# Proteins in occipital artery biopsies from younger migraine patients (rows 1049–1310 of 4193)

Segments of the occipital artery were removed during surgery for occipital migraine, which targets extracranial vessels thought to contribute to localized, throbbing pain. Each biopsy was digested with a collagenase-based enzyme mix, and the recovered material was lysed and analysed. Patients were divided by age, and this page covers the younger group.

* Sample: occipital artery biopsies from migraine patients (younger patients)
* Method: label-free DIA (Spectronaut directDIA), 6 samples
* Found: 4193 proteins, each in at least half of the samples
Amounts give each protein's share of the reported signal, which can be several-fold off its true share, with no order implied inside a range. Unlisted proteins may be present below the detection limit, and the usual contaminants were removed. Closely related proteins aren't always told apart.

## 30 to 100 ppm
* A0A0D9SF53, RNA helicase
* A0A1B0GU97, Nuclear factor 1
* ABHD16A, Phosphatidylserine lipase ABHD16A [O95870]
* ACAA1, 3-ketoacyl-CoA thiolase, peroxisomal [P09110]
* ACLY, ATP-citrate synthase [P53396]
* ACP1, Low molecular weight phosphotyrosine protein phosphatase [P24666]
* ACP2, Lysosomal acid phosphatase [P11117]
* ACSS3, Acyl-CoA synthetase short-chain family member 3, mitochondrial [Q9H6R3]
* ADD2, Beta-adducin [P35612]
* ADGRE5, Adhesion G protein-coupled receptor E5 [P48960]
* ADPRS, ADP-ribosylhydrolase ARH3 [Q9NX46]
* AEBP1, Adipocyte enhancer-binding protein 1 [Q8IUX7]
* AGPAT1, 1-acyl-sn-glycerol-3-phosphate acyltransferase alpha [Q99943]
* AGPS, Alkyldihydroxyacetonephosphate synthase, peroxisomal [O00116]
* AGRN, Agrin [O00468]
* ALCAM, CD166 antigen [Q13740]
* ALDH1L2, Mitochondrial 10-formyltetrahydrofolate dehydrogenase [Q3SY69]
* ALOX5AP, Arachidonate 5-lipoxygenase-activating protein [P20292]
* ANO10, Anoctamin-10 [Q9NW15]
* ANTXR1, Anthrax toxin receptor 1 [Q9H6X2]
* AP1M1, AP-1 complex subunit mu-1 [Q9BXS5]
* AP2A1, AP-2 complex subunit alpha-1 [O95782]
* AP2S1, AP-2 complex subunit sigma [P53680]
* APEH, Acylamino-acid-releasing enzyme [P13798]
* APOB, Apolipoprotein B-100 [P04114]
* AQP1, Aquaporin-1 [P29972]
* ARCN1, Coatomer subunit delta [P48444]
* ARF6, ADP-ribosylation factor 6 [P62330]
* ARHGDIA, Rho GDP-dissociation inhibitor 1 [P52565]
* ARPC1B, Actin-related protein 2/3 complex subunit 1B [O15143]
* ATIC, Bifunctional purine biosynthesis protein ATIC [P31939]
* ATP1B2, Sodium/potassium-transporting ATPase subunit beta-2 [P14415]
* ATP5ME, ATP synthase F(0) complex subunit e, mitochondrial [P56385]
* ATP6V1A, V-type proton ATPase catalytic subunit A [P38606]
* ATP6V1E1, V-type proton ATPase subunit E 1 [P36543]
* ATPAF1, ATP synthase mitochondrial F1 complex assembly factor 1 [Q5TC12]
* ATPAF2, ATP synthase mitochondrial F1 complex assembly factor 2 [Q8N5M1]
* BCAP31, B-cell receptor-associated protein 31 [P51572]
* BPHL, Serine hydrolase BPHL [Q86WA6]
* C1QBP, Complement component 1 Q subcomponent-binding protein, mitochondrial [Q07021]
* C4A, Complement C4-A [P0C0L4]
* C8orf82, UPF0598 protein C8orf82 [Q6P1X6]
* CALHM5, Calcium homeostasis modulator protein 5 [Q8N5C1]
* CAMK2G, Calcium/calmodulin-dependent protein kinase type II subunit gamma [Q13555]
* CAND1, Cullin-associated NEDD8-dissociated protein 1 [Q86VP6]
* CAPG, Macrophage-capping protein [P40121]
* CAPN2, Calpain-2 catalytic subunit [P17655]
* CCT2, T-complex protein 1 subunit beta [P78371]
* CCT5, T-complex protein 1 subunit epsilon [P48643]
* CD226, CD226 antigen [Q15762]
* CD2AP, CD2-associated protein [Q9Y5K6]
* CD55, Complement decay-accelerating factor [P08174]
* CES2, Cocaine esterase [O00748]
* CLPB, Mitochondrial disaggregase [Q9H078]
* CMPK1, UMP-CMP kinase [P30085]
* COA6, Cytochrome c oxidase assembly factor 6 homolog [Q5JTJ3]
* COPA, Coatomer subunit alpha [P53621]
* COQ3, Ubiquinone biosynthesis O-methyltransferase, mitochondrial [Q9NZJ6]
* COQ6, Ubiquinone biosynthesis monooxygenase COQ6, mitochondrial [Q9Y2Z9]
* CORO1C, Coronin-1C [Q9ULV4]
* CP, Ceruloplasmin [P00450]
* CPB2, Carboxypeptidase B2 [Q96IY4]
* CPOX, Oxygen-dependent coproporphyrinogen-III oxidase, mitochondrial [P36551]
* CPT1A, Carnitine O-palmitoyltransferase 1, liver isoform [P50416]
* CRYL1, Lambda-crystallin homolog [Q9Y2S2]
* CSE1L, Exportin-2 [P55060]
* CSTB, Cystatin-B [P04080]
* CTSF, Cathepsin F [Q9UBX1]
* CYP4X1, Cytochrome P450 4X1 [Q8N118]
* DAP3, Small ribosomal subunit protein mS29 [P51398]
* DCTN3, Dynactin subunit 3 [O75935]
* DDAH2, Putative hydrolase DDAH2 [O95865]
* DDB1, DNA damage-binding protein 1 [Q16531]
* DGLUCY, D-glutamate cyclase, mitochondrial [Q7Z3D6]
* DHRS7B, Dehydrogenase/reductase SDR family member 7B [Q6IAN0]
* DIAPH1, Protein diaphanous homolog 1 [O60610]
* DNM2, Dynamin-2 [P50570]
* DPM3, Dolichol-phosphate mannosyltransferase subunit 3 [Q9P2X0]
* DYNLRB1, Dynein light chain roadblock-type 1 [Q9NP97]
* EFEMP1, EGF-containing fibulin-like extracellular matrix protein 1 [Q12805]
* EHD4, EH domain-containing protein 4 [Q9H223]
* EMC2, ER membrane protein complex subunit 2 [Q15006]
* EMC6, ER membrane protein complex subunit 6 [Q9BV81]
* ENPP4, Bis(5'-adenosyl)-triphosphatase ENPP4 [Q9Y6X5]
* EPB41L2, Band 4.1-like protein 2 [O43491]
* EPB41L3, Band 4.1-like protein 3 [A0A0A0MSA4]
* ETFRF1, Electron transfer flavoprotein regulatory factor 1 [Q6IPR1]
* F9, Coagulation factor IX [P00740]
* FBLN5, Fibulin-5 [Q9UBX5]
* FHOD1, FH1/FH2 domain-containing protein 1 [Q9Y613]
* FLNB, Filamin-B [O75369]
* GATM, Glycine amidinotransferase, mitochondrial [P50440]
* GCSH, Glycine cleavage system H protein, mitochondrial [P23434]
* GNAO1, Guanine nucleotide-binding protein G(o) subunit alpha [P09471]
* GNB4, Guanine nucleotide-binding protein subunit beta-4 [Q9HAV0]
* GOT1, Aspartate aminotransferase, cytoplasmic [P17174]
* GPX3, Glutathione peroxidase 3 [P22352]
* H3C1, Histone H3.1 [P68431]
* HAGH, Hydroxyacylglutathione hydrolase, mitochondrial [Q16775]
* HARS2, Histidine--tRNA ligase, mitochondrial [P49590]
* HDHD3, Haloacid dehalogenase-like hydrolase domain-containing protein 3 [Q9BSH5]
* HDHD5, Haloacid dehalogenase-like hydrolase domain-containing 5 [Q9BXW7]
* HEXA, Beta-hexosaminidase subunit alpha [P06865]
* HINT3, Adenosine 5'-monophosphoramidase HINT3 [Q9NQE9]
* HRAS, GTPase HRas [P01112]
* HSD17B12, Very-long-chain 3-oxoacyl-CoA reductase [Q53GQ0]
* HSDL1, Inactive hydroxysteroid dehydrogenase-like protein 1 [Q3SXM5]
* HSPBP1, Hsp70-binding protein 1 [Q9NZL4]
* IDH1, Isocitrate dehydrogenase [NADP] cytoplasmic [O75874]
* IFITM3, Interferon-induced transmembrane protein 3 [Q01628]
* IGF2R, Cation-independent mannose-6-phosphate receptor [P11717]
* IGKV2-28/IGKV2D-28, Immunoglobulin kappa variable 2-28 [A0A075B6P5]
* IGKV4-1, Immunoglobulin kappa variable 4-1 [P06312]
* IGLC2/IGLC3, Immunoglobulin lambda constant 2 [P0DOY2]
* IPO5, Importin-5 [O00410]
* ITGB2, Integrin beta [A0A494C0X7]
* ITIH5, Inter-alpha-trypsin inhibitor heavy chain H5 [Q86UX2]
* ITLN1, Intelectin-1 [Q8WWA0]
* KARS1, Lysine--tRNA ligase [Q15046]
* KCTD12, BTB/POZ domain-containing protein KCTD12 [Q96CX2]
* LAMTOR3, Ragulator complex protein LAMTOR3 [Q9UHA4]
* LAP3, Cytosol aminopeptidase [P28838]
* LASP1, LIM and SH3 domain protein 1 [Q14847]
* LBR, Delta(14)-sterol reductase LBR [Q14739]
* LEMD2, LEM domain-containing protein 2 [Q8NC56]
* LGALS3BP, Galectin-3-binding protein [Q08380]
* LMNB2, Lamin-B2 [Q03252]
* LNPK, Endoplasmic reticulum junction formation protein lunapark [Q9C0E8]
* LRRC59, Leucine-rich repeat-containing protein 59 [Q96AG4]
* MAIP1, m-AAA protease-interacting protein 1, mitochondrial [Q8WWC4]
* MAPRE1, Microtubule-associated protein RP/EB family member 1 [Q15691]
* MAPRE2, Microtubule-associated protein RP/EB family member 2 [Q15555]
* MBLAC2, Acyl-coenzyme A thioesterase MBLAC2 [Q68D91]
* MBP, Myelin basic protein [P02686]
* MFF, Mitochondrial fission factor [Q9GZY8]
* MGST3, Glutathione S-transferase 3, mitochondrial [O14880]
* MINPP1, Multiple inositol polyphosphate phosphatase 1 [Q9UNW1]
* MMAA, Methylmalonic aciduria type A protein, mitochondrial [Q8IVH4]
* MNDA, Myeloid cell nuclear differentiation antigen [P41218]
* MOGS, Mannosyl-oligosaccharide glucosidase [Q13724]
* MPDU1, Mannose-P-dolichol utilization defect 1 protein [O75352]
* MRPL1, Large ribosomal subunit protein uL1m [Q9BYD6]
* MRPL11, Large ribosomal subunit protein uL11m [Q9Y3B7]
* MRPL3, Large ribosomal subunit protein uL3m [P09001]
* MRPL43, Large ribosomal subunit protein mL43 [Q8N983]
* MRPL50, Large ribosomal subunit protein mL50 [Q8N5N7]
* MRPL58, Large ribosomal subunit protein mL62 [Q14197]
* MRPS16, Small ribosomal subunit protein bS16m [Q9Y3D3]
* MRPS26, Small ribosomal subunit protein mS26 [Q9BYN8]
* MRPS27, Small ribosomal subunit protein mS27 [Q92552]
* MRPS28, Small ribosomal subunit protein bS1m [Q9Y2Q9]
* MRPS34, Small ribosomal subunit protein mS34 [P82930]
* MRPS6, Small ribosomal subunit protein bS6m [P82932]
* MRPS7, Small ribosomal subunit protein uS7m [Q9Y2R9]
* MYH14, Myosin-14 [Q7Z406]
* NAXD, ATP-dependent (S)-NAD(P)H-hydrate dehydratase [Q8IW45]
* NBEAL2, Neurobeachin-like protein 2 [Q6ZNJ1]
* NDRG2, Protein NDRG2 [Q9UN36]
* NDUFA11, NADH dehydrogenase [ubiquinone] 1 alpha subcomplex subunit 11 [Q86Y39]
* NDUFB2, NADH dehydrogenase [ubiquinone] 1 beta subcomplex subunit 2, mitochondrial [O95178]
* NDUFB6, NADH dehydrogenase [ubiquinone] 1 beta subcomplex subunit 6 [O95139]
* NDUFS4, NADH dehydrogenase [ubiquinone] iron-sulfur protein 4, mitochondrial [O43181]
* NDUFS6, NADH dehydrogenase [ubiquinone] iron-sulfur protein 6, mitochondrial [O75380]
* NIF3L1, NIF3-like protein 1 [Q9GZT8]
* NME3, Nucleoside diphosphate kinase 3 [Q13232]
* NMNAT3, Nicotinamide/nicotinic acid mononucleotide adenylyltransferase 3 [Q96T66]
* NOMO3/NOMO2, BOS complex subunit NOMO3 [P69849]
* NUCB1, Nucleobindin-1 [Q02818]
* NUDT19, Acyl-coenzyme A diphosphatase NUDT19 [A8MXV4]
* OAF, Out at first protein homolog [Q86UD1]
* OAT, Ornithine aminotransferase, mitochondrial [P04181]
* PA2G4, Proliferation-associated protein 2G4 [Q9UQ80]
* PABPC1, Polyadenylate-binding protein 1 [P11940]
* PANX1, Pannexin-1 [Q96RD7]
* PARVA, Alpha-parvin [Q9NVD7]
* PCBP2, Poly(rC)-binding protein 2 [Q15366]
* PDCD10, Programmed cell death protein 10 [Q9BUL8]
* PDE12, 2',5'-phosphodiesterase 12 [Q6L8Q7]
* PDLIM1, PDZ and LIM domain protein 1 [O00151]
* PEPD, Xaa-Pro dipeptidase [P12955]
* PGD, 6-phosphogluconate dehydrogenase, decarboxylating [P52209]
* PIP4K2A, Phosphatidylinositol 5-phosphate 4-kinase type-2 alpha [P48426]
* PLA2G2A, Phospholipase A2, membrane associated [P14555]
* PODN, Podocan [Q7Z5L7]
* POFUT1, GDP-fucose protein O-fucosyltransferase 1 [Q9H488]
* PPP1CA, Serine/threonine-protein phosphatase PP1-alpha catalytic subunit [P62136]
* PRKACB, cAMP-dependent protein kinase catalytic subunit beta [P22694]
* PRXL2A, Peroxiredoxin-like 2A [Q9BRX8]
* PSMA2, Proteasome subunit alpha type-2 [P25787]
* PSMA5, Proteasome subunit alpha type-5 [P28066]
* PSMA6, Proteasome subunit alpha type-6 [P60900]
* PSMB3, Proteasome subunit beta type-3 [P49720]
* PSMB4, Proteasome subunit beta type-4 [P28070]
* PSMC1, 26S proteasome regulatory subunit 4 [P62191]
* PTPA, Serine/threonine-protein phosphatase 2A activator [Q15257]
* PVR, Poliovirus receptor [P15151]
* RAB21, Ras-related protein Rab-21 [Q9UL25]
* RAB2A, Ras-related protein Rab-2A [P61019]
* RAB31, Ras-related protein Rab-31 [Q13636]
* RAB32, Ras-related protein Rab-32 [Q13637]
* RAB5C, Ras-related protein Rab-5C [P51148]
* REXO2, Oligoribonuclease, mitochondrial [Q9Y3B8]
* RHOG, Rho-related GTP-binding protein RhoG [P84095]
* ROCK2, Rho-associated protein kinase 2 [O75116]
* RPL10A, Large ribosomal subunit protein uL1 [P62906]
* RPL13, Large ribosomal subunit protein eL13 [P26373]
* RPL4, Large ribosomal subunit protein uL4 [P36578]
* RPL6, Large ribosomal subunit protein eL6 [Q02878]
* RPL7, Large ribosomal subunit protein uL30 [P18124]
* RPS10-NUDT3, RPS10-NUDT3 readthrough [A0A1W2PQS6]
* RPS13, Small ribosomal subunit protein uS15 [P62277]
* RPS15A, Small ribosomal subunit protein uS8 [P62244]
* RTN4IP1, NAD(P)H oxidoreductase RTN4IP1, mitochondrial [Q8WWV3]
* RUVBL1, RuvB-like 1 [Q9Y265]
* RUVBL2, RuvB-like 2 [Q9Y230]
* S100A13, Protein S100-A13 [Q99584]
* S100A8, Protein S100-A8 [P05109]
* SAR1A, Small COPII coat GTPase SAR1A [Q9NR31]
* SDHD, Succinate dehydrogenase [ubiquinone] cytochrome b small subunit, mitochondrial [O14521]
* SEC61B, Protein transport protein Sec61 subunit beta [P60468]
* SELENOT, Thioredoxin reductase-like selenoprotein T [P62341]
* SEMA3C, Semaphorin-3C [Q99985]
* SERPINA4, Kallistatin [P29622]
* SKAP2, Src kinase-associated phosphoprotein 2 [O75563]
* SLC1A4, Neutral amino acid transporter A [P43007]
* SLC25A42, Mitochondrial coenzyme A transporter SLC25A42 [Q86VD7]
* SLC2A3, Solute carrier family 2, facilitated glucose transporter member 3 [P11169]
* SLC44A1, Choline transporter-like protein 1 [Q8WWI5]
* SMPD4, Sphingomyelin phosphodiesterase 4 [Q9NXE4]
* SNRPD3, Small nuclear ribonucleoprotein Sm D3 [P62318]
* SNTB2, Beta-2-syntrophin [Q13425]
* SORBS3, Vinexin [O60504]
* SPCS3, Signal peptidase complex subunit 3 [P61009]
* STEAP4, Metalloreductase STEAP4 [Q687X5]
* STX4, Syntaxin-4 [Q12846]
* SULF1, Extracellular sulfatase Sulf-1 [Q8IWU6]
* SUN1, SUN domain-containing protein 1 [O94901]
* SURF1, Surfeit locus protein 1 [Q15526]
* SYP, Synaptophysin [P08247]
* TARS1, Threonine--tRNA ligase 1, cytoplasmic [P26639]
* TIMM13, Mitochondrial import inner membrane translocase subunit Tim13 [Q9Y5L4]
* TM9SF3, Transmembrane 9 superfamily member 3 [Q9HD45]
* TMED2, Transmembrane emp24 domain-containing protein 2 [Q15363]
* TMED5, Transmembrane emp24 domain-containing protein 5 [Q9Y3A6]
* TMX3, Protein disulfide-isomerase TMX3 [Q96JJ7]
* TNS1, Tensin-1 [Q9HBL0]
* TOMM5, Mitochondrial import receptor subunit TOM5 homolog [Q8N4H5]
* TOR1A, Torsin-1A [O14656]
* TOR1AIP1, Torsin-1A-interacting protein 1 [Q5JTV8]
* TSG101, Tumor susceptibility gene 101 protein [Q99816]
* TXNDC12, Thioredoxin domain-containing protein 12 [O95881]
* TXNL1, Thioredoxin-like protein 1 [O43396]
* TYMP, Thymidine phosphorylase [P19971]
* UBA1, Ubiquitin-like modifier-activating enzyme 1 [P22314]
* UGP2, UTP--glucose-1-phosphate uridylyltransferase [Q16851]
* UNC13D, Protein unc-13 homolog D [Q70J99]
* VAMP8, Vesicle-associated membrane protein 8 [Q9BV40]
* VAPA, Vesicle-associated membrane protein-associated protein A [Q9P0L0]
* VPS26A, Vacuolar protein sorting-associated protein 26A [O75436]
* WDR44, WD repeat-containing protein 44 [Q5JSH3]
* WDR91, WD repeat-containing protein 91 [A4D1P6]
* ZYX, Zyxin [Q15942]